Macaca mulatta Reticulocalbin-1 (RCN1) [H9EU26]

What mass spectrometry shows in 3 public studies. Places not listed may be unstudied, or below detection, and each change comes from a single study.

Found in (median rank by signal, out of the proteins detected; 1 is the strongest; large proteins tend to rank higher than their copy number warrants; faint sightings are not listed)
pituitary gland	no. 320 of 7200 (1 study)
seminal plasma	no. 340 of 1600 (1 study)
fallopian tube	no. 730 of 6400 (1 study)
uterus	no. 790 of 4800 (1 study)
adrenal gland	no. 1100 of 7100 (1 study)
femoral vein	no. 1100 of 3300 (1 study)
liver	no. 1300 of 4900 (1 study)
duodenum	no. 1500 of 5900 (1 study)
spleen	no. 1600 of 6400 (1 study)
thyroid gland	no. 1400 of 5000 (1 study)
carotid artery	no. 1500 of 4500 (1 study)
ovary	no. 1500 of 4400 (1 study)
superior temporal gyrus	no. 1700 of 6000 (1 study)
cecum	no. 1900 of 6500 (1 study)
femoral artery	no. 1400 of 3500 (1 study)
hypothalamus	no. 2000 of 6100 (1 study)
skin of back	no. 1900 of 5300 (1 study)
frontal pole	no. 2000 of 6000 (1 study)
stomach	no. 2100 of 6600 (1 study)
ileocecum	no. 2000 of 5300 (1 study)
supramarginal gyrus	no. 2600 of 6200 (1 study)
aortic arch	no. 2400 of 4800 (1 study)
kidney	no. 2700 of 5900 (1 study)
pancreas	no. 2600 of 5300 (1 study)
lung	no. 3100 of 6200 (1 study)
hippocampus	no. 3100 of 5800 (1 study)
thymus	no. 4100 of 6800 (1 study)

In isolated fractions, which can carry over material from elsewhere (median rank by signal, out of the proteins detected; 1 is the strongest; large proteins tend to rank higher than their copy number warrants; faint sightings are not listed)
amniotic fluid, depleted of abundant proteins	no. 340 of 1300 (1 study)

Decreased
gestation day 110 vs day 85 — albumin-depleted amniotic fluid from pregnant rhesus macaques — 1.5-fold (n=7)
gestation day 135 vs day 85 — albumin-depleted amniotic fluid from pregnant rhesus macaques — 1.5-fold (n=7)